# Protein disulfide-isomerase A4 (PDIA4) in Bos taurus

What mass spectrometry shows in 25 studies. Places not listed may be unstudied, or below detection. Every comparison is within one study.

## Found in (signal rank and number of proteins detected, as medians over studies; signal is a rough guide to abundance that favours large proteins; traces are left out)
testis — no. 21 of 4400 (1 study)
4-6 cell embryo — no. 20 of 1600 (1 study)
8-12 cell embryo — no. 20 of 1600 (1 study)
embryo — no. 31 of 1700 (1 study)
granulosa cells — no. 52 of 4100 (1 study)
arcuate nucleus — no. 74 of 4300 (1 study)
cumulus cells — no. 55 of 2100 (1 study)
MDBK cells (Bos taurus with Caprine alphaherpesvirus 1) — no. 72 of 3100 (1 study)
MDBK cells — no. 73 of 3100 (1 study)
rumen epithelium — no. 95 of 3000 (1 study)
oocytes — no. 52 of 700 (2 studies, 48 to 55)
corpus luteum — no. 93 of 1700 (1 study)
blastocyst — no. 110 of 2200 (2 studies, 69 to 160)
liver — no. 74 of 720 (1 study)
submandibular gland — no. 160 of 3100 (1 study)
kidney — no. 210 of 5200 (1 study)
anterior pituitary — no. 190 of 3800 (1 study)
endometrial epithelial cells — no. 170 of 1700 (1 study)
myoblasts — no. 410 of 4800 (1 study)
rumen wall — no. 210 of 560 (1 study)
milk somatic cells — no. 820 of 1500 (1 study)

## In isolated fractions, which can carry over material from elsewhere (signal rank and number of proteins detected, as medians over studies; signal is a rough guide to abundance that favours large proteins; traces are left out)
articular cartilage, culture medium — no. 78 of 470 (1 study)
oviduct, decellularized extracellular matrix — no. 280 of 2500 (1 study)
ovarian medulla, decellularized extracellular matrix — no. 300 of 2200 (1 study)
liver, membranes — no. 270 of 1000 (1 study)
rod outer segments, membranes — no. 520 of 2900 (1 study)
ovarian cortex, decellularized extracellular matrix — no. 510 of 1900 (1 study)
endometrium, decellularized extracellular matrix — no. 560 of 1900 (1 study)

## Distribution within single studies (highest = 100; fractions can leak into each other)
oviduct decellularized extracellular matrix 100, ovarian medulla decellularized extracellular matrix 83, endometrium decellularized extracellular matrix 37, ovarian cortex decellularized extracellular matrix 37

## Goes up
small extracellular vesicles isolated by ultracentrifugation from foetal bovine serum; heat inactivation after EV depletion vs heat inactivation before EV depletion: 2.6-fold (n=3)

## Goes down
culture medium of knee articular cartilage explants from 1-2-week-old calves; mechanical injury vs uninjured: 2.2-fold (n=3)
culture medium of knee articular cartilage explants from 1-2-week-old calves; injury plus cytokines vs untreated: 1.6-fold (n=3)
pools of 4 in vivo-developed embryos from Holstein donor cows; blastocyst vs 8-12 cell stage: 4.2-fold (n=4)

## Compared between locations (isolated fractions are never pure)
Bos taurus decellularized extracellular matrix; endometrium vs oviduct: 2.3-fold lower (n=10)
insoluble fraction of lens cortex fiber cells from bovine lenses; outer cortex region 1 vs outer cortex region 2: 3-fold higher (n=4)
soluble fraction of lens cortex fiber cells from bovine lenses; outer cortex region 1 vs outer cortex region 2: 2.1-fold higher (n=4)
Bos taurus decellularized extracellular matrix; ovarian cortex vs ovarian medulla: 1.8-fold lower (n=10)